== Subcellular localization map of proteins in human HCC827 lung adenocarcinoma cells (rows 1–505 of 3539) ==

HCC827 is a lung adenocarcinoma cell line whose growth depends on signalling by the EGF receptor. Cells were broken open and separated by stepwise differential centrifugation into fractions, which were quantified by mass spectrometry. Each protein was then assigned to one of several broad compartments by comparing its distribution across fractions with that of marker proteins of known location.

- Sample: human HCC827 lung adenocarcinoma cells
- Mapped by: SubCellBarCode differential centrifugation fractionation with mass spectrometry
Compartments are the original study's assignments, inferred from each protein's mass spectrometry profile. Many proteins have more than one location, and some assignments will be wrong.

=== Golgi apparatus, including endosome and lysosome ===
ABCA3 (Phospholipid-transporting ATPase ABCA3); ABCC10 (ATP-binding cassette sub-family C member 10): UniProt gives cell membrane and basolateral cell membrane; ABCC2 (ATP-binding cassette sub-family C member 2): UniProt gives apical cell membrane; ABCG2 (Broad substrate specificity ATP-binding cassette transporter ABCG2): UniProt gives cell membrane and apical cell membrane; ABHD17A (Alpha/beta hydrolase domain-containing protein 17A); ABHD17B (Alpha/beta hydrolase domain-containing protein 17B); ACOX1 (Peroxisomal acyl-coenzyme A oxidase 1): UniProt gives peroxisome; ACOX3 (Peroxisomal acyl-coenzyme A oxidase 3): UniProt gives peroxisome; ACP2 (Lysosomal acid phosphatase); ADAM9 (Disintegrin and metalloproteinase domain-containing protein 9): UniProt gives cell membrane and secreted; AGPS (Alkyldihydroxyacetonephosphate synthase, peroxisomal): UniProt gives peroxisome; AP1AR (AP-1 complex-associated regulatory protein).
ARFRP1 (ADP-ribosylation factor-related protein 1); ARL13B (ADP-ribosylation factor-like protein 13B): UniProt gives cell projection and cilium membrane; ARL5B (ADP-ribosylation factor-like protein 5B); ARL8A (ADP-ribosylation factor-like protein 8A); ARL8B (ADP-ribosylation factor-like protein 8B); ASPM (Abnormal spindle-like microcephaly-associated protein): UniProt gives cytoplasm and cytoskeleton; ASTE1 (Single-strand DNA endonuclease ASTE1); ATG9A (Autophagy-related protein 9A); ATL2 (Atlastin-2): UniProt gives endoplasmic reticulum; ATP11B (Phospholipid-transporting ATPase IF); ATP13A2 (Polyamine-transporting ATPase 13A2); ATP2C1 (Calcium-transporting ATPase type 2C member 1).
ATP6V0A1 (V-type proton ATPase 116 kDa subunit a 1): UniProt gives cytoplasmic vesicle and clathrin-coated vesicle membrane; ATP6V0A2 (V-type proton ATPase 116 kDa subunit a 2); ATP6V0D1 (V-type proton ATPase subunit d 1); ATP7B (Copper-transporting ATPase 2); ATP8A1 (Phospholipid-transporting ATPase IA); ATP9A (Probable phospholipid-transporting ATPase IIA); ATP9B (Probable phospholipid-transporting ATPase IIB); B3GALT6 (Beta-1,3-galactosyltransferase 6); B4GALT1 (Beta-1,4-galactosyltransferase 1); B4GALT3 (Beta-1,4-galactosyltransferase 3); B4GALT5 (Beta-1,4-galactosyltransferase 5); BASP1 (Brain acid soluble protein 1): UniProt gives cell membrane and cell projection.
BET1L (BET1-like protein); BLZF1 (Golgin-45); BTBD9 (BTB/POZ domain-containing protein 9); C1GALT1 (Glycoprotein-N-acetylgalactosamine 3-beta-galactosyltransferase 1); C1GALT1C1 (C1GALT1-specific chaperone 1); C6orf47 (Uncharacterized protein C6orf47); CANT1 (Soluble calcium-activated nucleotidase 1); CCDC14 (Coiled-coil domain-containing protein 14): UniProt gives cytoplasm and cytoskeleton; CCDC61 (Centrosomal protein CCDC61): UniProt gives cytoplasm and cytoskeleton; CCDC77 (Coiled-coil domain-containing protein 77); CD63 (CD63 antigen); CHST14 (Carbohydrate sulfotransferase 14).
CHSY1 (Chondroitin sulfate synthase 1); CIB1 (Calcium and integrin-binding protein 1); CLCN3 (H(+)/Cl(-) exchange transporter 3); CLCN5 (H(+)/Cl(-) exchange transporter 5); CPD (Carboxypeptidase D): UniProt gives cell membrane; CSPG5 (Chondroitin sulfate proteoglycan 5); DAGLB (Diacylglycerol lipase-beta): UniProt gives cell membrane; DISC1 (Disrupted in schizophrenia 1 protein): UniProt gives cytoplasm and cytoskeleton; DNAJC13 (DnaJ homolog subfamily C member 13); DRAM2 (DNA damage-regulated autophagy modulator protein 2); DZIP3 (E3 ubiquitin-protein ligase DZIP3): UniProt gives cytoplasm; EBAG9 (Receptor-binding cancer antigen expressed on SiSo cells).
ECE1 (Endothelin-converting enzyme 1): UniProt gives cell membrane; ECT2 (Protein ECT2): UniProt gives nucleus and cytoplasm; ENTPD6 (Ectonucleoside triphosphate diphosphohydrolase 6); EPDR1 (Mammalian ependymin-related protein 1); ERGIC1 (Endoplasmic reticulum-Golgi intermediate compartment protein 1); ERGIC2 (Endoplasmic reticulum-Golgi intermediate compartment protein 2); ERGIC3 (Endoplasmic reticulum-Golgi intermediate compartment protein 3); ERRFI1 (ERBB receptor feedback inhibitor 1): UniProt gives cytoplasm and cell membrane; FAM161A (Protein FAM161A): UniProt gives cytoplasm and cytoskeleton; FAM219A (Protein FAM219A); FAM219B (Protein FAM219B); FAM3C (Protein FAM3C): UniProt gives secreted and cytoplasmic vesicle.
FAR1 (Fatty acyl-CoA reductase 1): UniProt gives peroxisome; FCGRT (IgG receptor FcRn large subunit p51); FRRS1 (Ferric-chelate reductase 1); FTH1 (Ferritin heavy chain); FTL (Ferritin light chain); GALNT2 (Polypeptide N-acetylgalactosaminyltransferase 2); GALNT6 (Polypeptide N-acetylgalactosaminyltransferase 6); GDAP2 (Ganglioside-induced differentiation-associated protein 2); GLB1L2 (Beta-galactosidase-1-like protein 2): UniProt gives secreted; GLCE (D-glucuronyl C5-epimerase); GLG1 (Golgi apparatus protein 1); GLT8D1 (Glycosyltransferase 8 domain-containing protein 1).
GNPAT (Dihydroxyacetone phosphate acyltransferase): UniProt gives peroxisome; GOLGA2 (Golgin subfamily A member 2); GOLGA5 (Golgin subfamily A member 5); GOLGB1 (Golgin subfamily B member 1); GOLIM4 (Golgi integral membrane protein 4); GOLM1 (Golgi membrane protein 1); GOLT1B (Vesicle transport protein GOT1B); GORASP1 (Golgi reassembly-stacking protein 1); GOSR1 (Golgi SNAP receptor complex member 1); GPR107 (Protein GPR107); GPR108 (Protein GPR108); GPR180 (Integral membrane protein GPR180).
HACL1 (2-hydroxyacyl-CoA lyase 1): UniProt gives peroxisome; HERC2 (E3 ubiquitin-protein ligase HERC2): UniProt gives cytoplasm and cytoskeleton; HGSNAT (Heparan-alpha-glucosaminide N-acetyltransferase); HS2ST1 (Heparan sulfate 2-O-sulfotransferase 1); HSD17B4 (Peroxisomal multifunctional enzyme type 2): UniProt gives peroxisome; IFITM3 (Interferon-induced transmembrane protein 3); IGF2R (Cation-independent mannose-6-phosphate receptor); ITFG1 (T-cell immunomodulatory protein): UniProt gives secreted and membrane; ITM2B (Integral membrane protein 2B); ITM2C (Integral membrane protein 2C); KIAA0319L (Dyslexia-associated protein KIAA0319-like protein); KIAA2013 (Uncharacterized protein KIAA2013).
KIF16B (Kinesin-like protein KIF16B); KXD1 (KxDL motif-containing protein 1); LAMA5 (Laminin subunit alpha-5): UniProt gives secreted and extracellular space; LAMP1 (Lysosome-associated membrane glycoprotein 1); LAMP2 (Lysosome-associated membrane glycoprotein 2); LAMTOR1 (Ragulator complex protein LAMTOR1); LAMTOR2 (Ragulator complex protein LAMTOR2); LAMTOR3 (Ragulator complex protein LAMTOR3); LAMTOR4 (Ragulator complex protein LAMTOR4); LAMTOR5 (Ragulator complex protein LAMTOR5); LDLR (Low-density lipoprotein receptor); LGALS3BP (Galectin-3-binding protein): UniProt gives secreted and extracellular space.
LMAN1 (Protein ERGIC-53); LMAN2 (Vesicular integral-membrane protein VIP36); LMAN2L (VIP36-like protein); LMBRD1 (Lysosomal cobalamin transport escort protein LMBD1); LMBRD2 (G-protein coupled receptor-associated protein LMBRD2): UniProt gives cell membrane; LMTK2 (Serine/threonine-protein kinase LMTK2); LNPEP (Leucyl-cystinyl aminopeptidase): UniProt gives cell membrane and secreted; LRP1 (Prolow-density lipoprotein receptor-related protein 1); LSM14A (Protein LSM14 homolog A): UniProt gives cytoplasm and p-body; M6PR (Cation-dependent mannose-6-phosphate receptor); MAN1A1 (Mannosyl-oligosaccharide 1,2-alpha-mannosidase IA); MAN1A2 (Mannosyl-oligosaccharide 1,2-alpha-mannosidase IB).
MAN1B1 (Endoplasmic reticulum mannosyl-oligosaccharide 1,2-alpha-mannosidase): UniProt gives endoplasmic reticulum; MAN2A1 (Alpha-mannosidase 2); MCOLN1 (Mucolipin-1); MFSD1 (Lysosomal dipeptide transporter MFSD1); MFSD5 (Molybdate-anion transporter): UniProt gives cell membrane; MFSD8 (Major facilitator superfamily domain-containing protein 8); MGAT1 (Alpha-1,3-mannosyl-glycoprotein 2-beta-N-acetylglucosaminyltransferase); MGAT2 (Alpha-1,6-mannosyl-glycoprotein 2-beta-N-acetylglucosaminyltransferase); MGAT4B (Alpha-1,3-mannosyl-glycoprotein 4-beta-N-acetylglucosaminyltransferase B); MGAT5 (Alpha-1,6-mannosylglycoprotein 6-beta-N-acetylglucosaminyltransferase A); MIB1 (E3 ubiquitin-protein ligase MIB1): UniProt gives cytoplasm and cytoskeleton; MRC2 (C-type mannose receptor 2).
MYCBP2 (E3 ubiquitin-protein ligase MYCBP2): UniProt gives nucleus and cell projection; MYOF (Myoferlin): UniProt gives cell membrane and nucleus; NAPA (Alpha-soluble NSF attachment protein): UniProt gives cell membrane; NBR1 (Next to BRCA1 gene 1 protein); NCOA4 (Nuclear receptor coactivator 4); NDFIP1 (NEDD4 family-interacting protein 1); NDFIP2 (NEDD4 family-interacting protein 2); NDST1 (Bifunctional heparan sulfate N-deacetylase/N-sulfotransferase 1); NEURL4 (Neuralized-like protein 4): UniProt gives cytoplasm and cytoskeleton; NIPA2 (Magnesium transporter NIPA2); NPC1 (NPC intracellular cholesterol transporter 1); NSF (Vesicle-fusing ATPase): UniProt gives cytoplasm.
NUP62CL (Nucleoporin-62 C-terminal-like protein); OSTM1 (Osteopetrosis-associated transmembrane protein 1); PEX11B (Peroxisomal membrane protein 11B): UniProt gives peroxisome; PEX14 (Peroxisomal membrane protein PEX14): UniProt gives peroxisome; PEX26 (Peroxisome assembly protein 26): UniProt gives peroxisome; PEX6 (Peroxisomal ATPase PEX6): UniProt gives cytoplasm and cytosol; PI4K2A (Phosphatidylinositol 4-kinase type 2-alpha); PI4K2B (Phosphatidylinositol 4-kinase type 2-beta); PLD1 (Phospholipase D1); PODXL (Podocalyxin): UniProt gives apical cell membrane and cell projection; POMGNT1 (Protein O-linked-mannose beta-1,2-N-acetylglucosaminyltransferase 1); PTPRJ (Receptor-type tyrosine-protein phosphatase eta): UniProt gives cell membrane and cell projection.
PXMP2 (Peroxisomal membrane protein 2): UniProt gives peroxisome; QSOX2 (Sulfhydryl oxidase 2); RAB11B (Ras-related protein Rab-11B); RAB11FIP2 (Rab11 family-interacting protein 2); RAB12 (Ras-related protein Rab-12); RAB14 (Ras-related protein Rab-14); RAB17 (Ras-related protein Rab-17); RAB1A (Ras-related protein Rab-1A); RAB1B (Ras-related protein Rab-1B): UniProt gives cytoplasm and membrane; RAB30 (Ras-related protein Rab-30); RAB32 (Ras-related protein Rab-32): UniProt gives mitochondrion and cytoplasmic vesicle; RAB43 (Ras-related protein Rab-43).
RAB4A (Ras-related protein Rab-4A); RAB6A (Ras-related protein Rab-6A); RAB6B (Ras-related protein Rab-6B); RABAC1 (Prenylated Rab acceptor protein 1); REEP6 (Receptor expression-enhancing protein 6): UniProt gives endoplasmic reticulum and cytoplasmic vesicle; RER1 (Protein RER1); RNF13 (E3 ubiquitin-protein ligase RNF13); RNF167 (E3 ubiquitin-protein ligase RNF167); RRAGA (Ras-related GTP-binding protein A); RRAGC (Ras-related GTP-binding protein C); RUSC1 (AP-4 complex accessory subunit RUSC1); SCAMP1 (Secretory carrier-associated membrane protein 1).
SCAMP2 (Secretory carrier-associated membrane protein 2); SCAMP3 (Secretory carrier-associated membrane protein 3); SCARB2 (Lysosome membrane protein 2); SCFD1 (Sec1 family domain-containing protein 1); SCP2 (Sterol carrier protein 2): UniProt gives peroxisome and cytoplasm; SEMA3C (Semaphorin-3C): UniProt gives secreted; SERINC1 (Serine incorporator 1): UniProt gives endoplasmic reticulum; SERINC3 (Serine incorporator 3); SFT2D3 (Vesicle transport protein SFT2C); SGMS1 (Phosphatidylcholine:ceramide cholinephosphotransferase 1); SLC12A4 (Solute carrier family 12 member 4): UniProt gives cell membrane; SLC12A9 (Solute carrier family 12 member 9).
SLC15A4 (Solute carrier family 15 member 4); SLC18B1 (MFS-type transporter SLC18B1): UniProt gives cytoplasmic vesicle and secretory vesicle membrane; SLC2A8 (Solute carrier family 2, facilitated glucose transporter member 8): UniProt gives cell membrane and cytoplasmic vesicle membrane; SLC30A5 (Proton-coupled zinc antiporter SLC30A5); SLC30A6 (Zinc transporter 6); SLC30A7 (Zinc transporter 7); SLC31A1 (High affinity copper uptake protein 1); SLC35A1 (CMP-sialic acid transporter); SLC35A2 (UDP-galactose translocator); SLC35A5 (UDP-sugar transporter protein SLC35A5); SLC35B2 (Adenosine 3'-phospho 5'-phosphosulfate transporter 1); SLC35E1 (Solute carrier family 35 member E1).
SLC35F2 (Solute carrier family 35 member F2); SLC35F6 (Solute carrier family 35 member F6); SLC36A1 (Proton-coupled amino acid transporter 1); SLC38A2 (Sodium-coupled neutral amino acid symporter 2): UniProt gives cell membrane; SLC38A7 (Sodium-coupled neutral amino acid transporter 7); SLC39A1 (Zinc transporter ZIP1): UniProt gives cell membrane and endoplasmic reticulum; SLC7A2 (Cationic amino acid transporter 2): UniProt gives cell membrane; SLC9A6 (Sodium/hydrogen exchanger 6); SMIM1 (Small integral membrane protein 1): UniProt gives cell membrane; SORL1 (Sortilin-related receptor); SORT1 (Sortilin); SPG11 (Spatacsin): UniProt gives cytoplasm and cytosol.
SPG21 (Maspardin); SPICE1 (Spindle and centriole-associated protein 1): UniProt gives cytoplasm and cytoskeleton; SPRY1 (Protein sprouty homolog 1): UniProt gives cytoplasm and membrane; SPRYD3 (SPRY domain-containing protein 3); SPRYD7 (SPRY domain-containing protein 7); STARD3 (StAR-related lipid transfer protein 3); STARD3NL (STARD3 N-terminal-like protein); STK11IP (Serine/threonine-protein kinase 11-interacting protein): UniProt gives cytoplasm; STOM (Stomatin): UniProt gives cell membrane and cytoplasm; STX10 (Syntaxin-10); STX12 (Syntaxin-12); STX16 (Syntaxin-16).
STX3 (Syntaxin-3): UniProt gives apical cell membrane and nucleus; STX5 (Syntaxin-5); STX6 (Syntaxin-6); STX7 (Syntaxin-7); STX8 (Syntaxin-8); SURF4 (Surfeit locus protein 4); SV2A (Synaptic vesicle glycoprotein 2A): UniProt gives presynapse and cytoplasmic vesicle; SYNGR1 (Synaptogyrin-1): UniProt gives cytoplasmic vesicle and secretory vesicle; SYNGR2 (Synaptogyrin-2): UniProt gives cytoplasmic vesicle membrane and cytoplasmic vesicle; SYPL1 (Synaptophysin-like protein 1): UniProt gives cytoplasmic vesicle membrane and melanosome; SYT1 (Synaptotagmin-1): UniProt gives cytoplasmic vesicle and secretory vesicle membrane; TFRC (Transferrin receptor protein 1): UniProt gives cell membrane and melanosome.
TGOLN2 (Trans-Golgi network integral membrane protein 2); TM7SF3 (Transmembrane 7 superfamily member 3): UniProt gives cell membrane; TM9SF2 (Transmembrane 9 superfamily member 2); TM9SF3 (Transmembrane 9 superfamily member 3); TM9SF4 (Transmembrane 9 superfamily member 4); TMED3 (Transmembrane emp24 domain-containing protein 3); TMED4 (Transmembrane emp24 domain-containing protein 4): UniProt gives endoplasmic reticulum; TMEM106B (Transmembrane protein 106B); TMEM106C (Transmembrane protein 106C): UniProt gives endoplasmic reticulum and membrane; TMEM115 (Transmembrane protein 115); TMEM135 (Transmembrane protein 135): UniProt gives mitochondrion and peroxisome; TMEM165 (Putative divalent cation/proton antiporter TMEM165).
TMEM168 (Transmembrane protein 168): UniProt gives nucleus; TMEM175 (Endosomal/lysosomal proton channel TMEM175); TMEM179B (Transmembrane protein 179B); TMEM181 (Transmembrane protein 181); TMEM184C (Transmembrane protein 184C); TMEM192 (Transmembrane protein 192); TMEM59 (Transmembrane protein 59); TMEM63A (Mechanosensitive cation channel TMEM63A); TMEM87A (Transmembrane protein 87A); TMEM87B (Transmembrane protein 87B); TMF1 (TATA element modulatory factor); TRIM14 (Tripartite motif-containing protein 14): UniProt gives mitochondrion and cytoplasmic vesicle.
TSKU (Tsukushi): UniProt gives secreted; TSPAN3 (Tetraspanin-3); TSPAN6 (Tetraspanin-6); TTYH3 (Protein tweety homolog 3): UniProt gives cell membrane; UBIAD1 (UbiA prenyltransferase domain-containing protein 1); USP12 (Ubiquitin carboxyl-terminal hydrolase 12): UniProt gives nucleus and cytoplasm; UXS1 (UDP-glucuronic acid decarboxylase 1); VAMP3 (Vesicle-associated membrane protein 3); VAMP4 (Vesicle-associated membrane protein 4); VAMP7 (Vesicle-associated membrane protein 7); VAMP8 (Vesicle-associated membrane protein 8); VTI1A (Vesicle transport through interaction with t-SNAREs homolog 1A).
VTI1B (Vesicle transport through interaction with t-SNAREs homolog 1B); WDFY1 (WD repeat and FYVE domain-containing protein 1); WWOX (WW domain-containing oxidoreductase); XYLT2 (Xylosyltransferase 2); YIF1A (Protein YIF1A); YIPF1 (Protein YIPF1); YIPF2 (Protein YIPF2); YIPF3 (Protein YIPF3); YIPF4 (Protein YIPF4); YIPF5 (Protein YIPF5); YIPF6 (Protein YIPF6); ZDHHC13 (Palmitoyltransferase ZDHHC13).
ZDHHC17 (Palmitoyltransferase ZDHHC17); ZFYVE26 (Zinc finger FYVE domain-containing protein 26): UniProt gives cytoplasm and cytoskeleton; ZFYVE27 (Protrudin).

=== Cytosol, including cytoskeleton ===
AAR2 (Protein AAR2 homolog); AASDH (Beta-alanine-activating enzyme); ABCB1 (ATP-dependent translocase ABCB1); ABCF1 (ATP-binding cassette sub-family F member 1); ABI1 (Abl interactor 1); ABTB2 (Ankyrin repeat and BTB/POZ domain-containing protein 2); ACD (Adrenocortical dysplasia protein homolog): UniProt gives nucleus and chromosome; ACLY (ATP-citrate synthase); ACTR1B (Beta-centractin); ACTR3B (Actin-related protein 3B); ADAT1 (tRNA-specific adenosine deaminase 1); ADD1 (Alpha-adducin); ADD3 (Gamma-adducin); ADRM1 (Proteasomal ubiquitin receptor ADRM1); AFTPH (Aftiphilin); AHR (Aryl hydrocarbon receptor); AIF1L (Allograft inflammatory factor 1-like); AIMP1 (Aminoacyl tRNA synthase complex-interacting multifunctional protein 1); AIMP2 (Aminoacyl tRNA synthase complex-interacting multifunctional protein 2); AKAP12 (A-kinase anchor protein 12); AKAP13 (A-kinase anchor protein 13); AKIRIN2 (Akirin-2); ALAD (Delta-aminolevulinic acid dehydratase); ALKBH1 (Nucleic acid dioxygenase ALKBH1): UniProt gives nucleus and mitochondrion.
ALMS1 (Centrosome-associated protein ALMS1); AMOTL2 (Angiomotin-like protein 2); AMPD2 (AMP deaminase 2); ANAPC4 (Anaphase-promoting complex subunit 4): UniProt gives nucleus; ANAPC5 (Anaphase-promoting complex subunit 5); ANKFY1 (Rabankyrin-5); ANKHD1 (Ankyrin repeat and KH domain-containing protein 1); ANKRD10 (Ankyrin repeat domain-containing protein 10); ANKRD26 (Ankyrin repeat domain-containing protein 26); ANKRD39 (Ankyrin repeat domain-containing protein 39); ANKRD50 (Ankyrin repeat domain-containing protein 50): UniProt gives endosome; ANKZF1 (tRNA endonuclease ANKZF1); ANXA2 (Annexin A2): UniProt gives secreted and extracellular space; AP1S2 (AP-1 complex subunit sigma-2); AP3S1 (AP-3 complex subunit sigma-1); AP4B1 (AP-4 complex subunit beta-1): UniProt gives Golgi; AP4E1 (AP-4 complex subunit epsilon-1): UniProt gives Golgi; APBB1 (Amyloid beta precursor protein binding family B member 1); APEH (Acylamino-acid-releasing enzyme); APEX2 (DNA-(apurinic or apyrimidinic site) endonuclease 2); ARCN1 (Coatomer subunit delta); ARF5 (ADP-ribosylation factor 5); ARF6 (ADP-ribosylation factor 6); ARFIP2 (Arfaptin-2): UniProt gives Golgi.
ARHGAP10 (Rho GTPase-activating protein 10); ARHGAP32 (Rho GTPase-activating protein 32); ARHGEF11 (Rho guanine nucleotide exchange factor 11); ARHGEF12 (Rho guanine nucleotide exchange factor 12); ARHGEF35 (Rho guanine nucleotide exchange factor 35); ARHGEF4 (Rho guanine nucleotide exchange factor 4); ARIH1 (E3 ubiquitin-protein ligase ARIH1); ARL2 (ADP-ribosylation factor-like protein 2); ARR3 (Arrestin-C): UniProt gives photoreceptor inner segment and cell projection; ARRB1 (Beta-arrestin-1); ATG13 (Autophagy-related protein 13); ATP6V1A (V-type proton ATPase catalytic subunit A); ATP6V1D (V-type proton ATPase subunit D); AURKA (Aurora kinase A); AVEN (Cell death regulator Aven): UniProt gives endomembrane system; AVL9 (Late secretory pathway protein AVL9 homolog): UniProt gives recycling endosome and membrane; AXIN1 (Axin-1); AZI2 (5-azacytidine-induced protein 2); BAG1 (BAG family molecular chaperone regulator 1); BAG3 (BAG family molecular chaperone regulator 3); BAG6 (Large proline-rich protein BAG6); BBS4 (BBSome complex member BBS4); BCCIP (BRCA2 and CDKN1A-interacting protein); BCR (Breakpoint cluster region protein): UniProt gives postsynaptic density and cell projection.
BECN1 (Beclin-1); BICD1 (Protein bicaudal D homolog 1): UniProt gives Golgi; BIN3 (Bridging integrator 3); BIRC6 (Dual E2 ubiquitin-conjugating enzyme/E3 ubiquitin-protein ligase BIRC6); BLOC1S2 (Biogenesis of lysosome-related organelles complex 1 subunit 2); BLOC1S3 (Biogenesis of lysosome-related organelles complex 1 subunit 3); BLOC1S4 (Biogenesis of lysosome-related organelles complex 1 subunit 4); BLOC1S6 (Biogenesis of lysosome-related organelles complex 1 subunit 6); BOD1 (Biorientation of chromosomes in cell division protein 1); BRAT1 (Integrator complex assembly factor BRAT1); BRCC3 (Lys-63-specific deubiquitinase BRCC36); BRF1 (Transcription factor IIIB 90 kDa subunit): UniProt gives nucleus; BRIP1 (Fanconi anemia group J protein); BTAF1 (TATA-binding protein-associated factor 172): UniProt gives nucleus; BTF3L4 (Transcription factor BTF3 homolog 4); BZW1 (eIF5-mimic protein 2); C12orf57 (Protein C10); C1orf52 (UPF0690 protein C1orf52); C4orf46 (Renal cancer differentiation gene 1 protein); C9orf72 (Guanine nucleotide exchange factor C9orf72); CAD (Multifunctional protein CAD); CALCOCO2 (Calcium-binding and coiled-coil domain-containing protein 2); CALD1 (Caldesmon); CAMSAP1 (Calmodulin-regulated spectrin-associated protein 1).
CAMSAP2 (Calmodulin-regulated spectrin-associated protein 2); CAMSAP3 (Calmodulin-regulated spectrin-associated protein 3); CAND2 (Cullin-associated NEDD8-dissociated protein 2): UniProt gives nucleus; CAPN15 (Calpain-15); CAPZA2 (F-actin-capping protein subunit alpha-2); CAPZB (F-actin-capping protein subunit beta); CARM1 (Histone-arginine methyltransferase CARM1); CASKIN1 (Caskin-1); CBY1 (Protein chibby homolog 1); CCDC102A (Coiled-coil domain-containing protein 102A); CCDC22 (Coiled-coil domain-containing protein 22); CCDC28A (Coiled-coil domain-containing protein 28A); CCDC6 (Coiled-coil domain-containing protein 6); CCDC88A (Girdin); CCDC91 (Coiled-coil domain-containing protein 91): UniProt gives membrane and Golgi; CCDC93 (Coiled-coil domain-containing protein 93): UniProt gives early endosome; CCDC97 (Coiled-coil domain-containing protein 97): UniProt gives nucleus; CCNB2 (G2/mitotic-specific cyclin-B2); CCT2 (T-complex protein 1 subunit beta); CCT3 (T-complex protein 1 subunit gamma); CCT4 (T-complex protein 1 subunit delta); CCT5 (T-complex protein 1 subunit epsilon); CCT6A (T-complex protein 1 subunit zeta); CCT7 (T-complex protein 1 subunit eta).
CCT8 (T-complex protein 1 subunit theta); CD2AP (CD2-associated protein); CDC20 (Cell division cycle protein 20 homolog); CDC25B (M-phase inducer phosphatase 2); CDC37 (Hsp90 co-chaperone Cdc37); CDC42BPB (Serine/threonine-protein kinase MRCK beta); CDC42EP2 (Cdc42 effector protein 2); CDC42EP4 (Cdc42 effector protein 4); CDK18 (Cyclin-dependent kinase 18); CDR2L (Cerebellar degeneration-related protein 2-like); CENPE (Centromere-associated protein E); CEP112 (Centrosomal protein of 112 kDa); CEP170 (Centrosomal protein of 170 kDa); CEP170B (Centrosomal protein of 170 kDa protein B); CEP192 (Centrosomal protein of 192 kDa); CEP250 (Centrosome-associated protein CEP250); CEP55 (Centrosomal protein of 55 kDa); CETN2 (Centrin-2); CETN3 (Centrin-3); CHD1L (Chromodomain-helicase-DNA-binding protein 1-like): UniProt gives nucleus and chromosome; CHEK2 (Serine/threonine-protein kinase Chk2): UniProt gives nucleus and pml body; CHML (Rab proteins geranylgeranyltransferase component A 2); CINP (Cyclin-dependent kinase 2-interacting protein): UniProt gives nucleus; CIT (Citron Rho-interacting kinase).
CKS2 (Cyclin-dependent kinases regulatory subunit 2); CLEC16A (Protein CLEC16A): UniProt gives endosome membrane and lysosome; CLIP1 (CAP-Gly domain-containing linker protein 1); CLIP2 (CAP-Gly domain-containing linker protein 2); CLMP (CXADR-like membrane protein): UniProt gives cell junction and tight junction; CLNS1A (Methylosome subunit pICln); CLSTN1 (Calsyntenin-1): UniProt gives postsynaptic cell membrane and endoplasmic reticulum; CLTA (Clathrin light chain A); CLTB (Clathrin light chain B); CLUH (Clustered mitochondria protein homolog); CNBP (CCHC-type zinc finger nucleic acid binding protein); CNOT4 (CCR4-NOT transcription complex subunit 4); CNTRL (Centriolin); COG1 (Conserved oligomeric Golgi complex subunit 1): UniProt gives Golgi; COG3 (Conserved oligomeric Golgi complex subunit 3): UniProt gives Golgi; COG6 (Conserved oligomeric Golgi complex subunit 6): UniProt gives Golgi; COG7 (Conserved oligomeric Golgi complex subunit 7): UniProt gives Golgi; COMMD2 (COMM domain-containing protein 2); COPE (Coatomer subunit epsilon); COPS2 (COP9 signalosome complex subunit 2); COPS3 (COP9 signalosome complex subunit 3); COPS4 (COP9 signalosome complex subunit 4); COPS6 (COP9 signalosome complex subunit 6); COPS7A (COP9 signalosome complex subunit 7a).
COPS8 (COP9 signalosome complex subunit 8); COPZ1 (Coatomer subunit zeta-1); COPZ2 (Coatomer subunit zeta-2); COQ10A (Coenzyme Q-binding protein COQ10 homolog A, mitochondrial): UniProt gives mitochondrion; CORO1A (Coronin-1A); CORO1B (Coronin-1B); CPAP (Centrosomal P4.1-associated protein); CRIP2 (Cysteine-rich protein 2); CROCC (Rootletin); CRTC3 (CREB-regulated transcription coactivator 3); CRY2 (Cryptochrome-2); CRYBG3 (Very large A-kinase anchor protein); CRYZL1 (Quinone oxidoreductase-like protein 1): UniProt gives early endosome; CSNK1A1 (Casein kinase I isoform alpha); CTC1 (CST complex subunit CTC1): UniProt gives nucleus and chromosome; CTU1 (Cytoplasmic tRNA 2-thiolation protein 1); CUEDC1 (CUE domain-containing protein 1); CUL3 (Cullin-3); CUL4B (Cullin-4B); CUL5 (Cullin-5): UniProt gives nucleus; CUL7 (Cullin-7); CUTC (Copper homeostasis protein cutC homolog); CYFIP1 (Cytoplasmic FMR1-interacting protein 1); CYLD (Ubiquitin carboxyl-terminal hydrolase CYLD).
CYTH1 (Cytohesin-1); DALRD3 (DALR anticodon-binding domain-containing protein 3); DCAF11 (DDB1- and CUL4-associated factor 11); DCAF16 (DDB1- and CUL4-associated factor 16): UniProt gives nucleus; DCAF7 (DDB1- and CUL4-associated factor 7); DCP1B (mRNA-decapping enzyme 1B); DCPS (m7GpppX diphosphatase); DCTN3 (Dynactin subunit 3); DCTN5 (Dynactin subunit 5); DCUN1D5 (DCN1-like protein 5).

Most assignments fit textbook locations: signal peptidase SEC11A and GPI transamidase PIGK in the endoplasmic reticulum, complex I subunits NDUFA6 and NDUFV1 in the mitochondrial membrane, splicing factor SF3B2 in speckles, and the transporters SLC7A5 and ABCC1 at the plasma membrane. The compartments are broad groupings, so proteins shared between sites or between closely sedimenting organelles can land in a neighbouring class, as hexokinase-1, which sits on the outer mitochondrial membrane, does here by falling in the matrix group.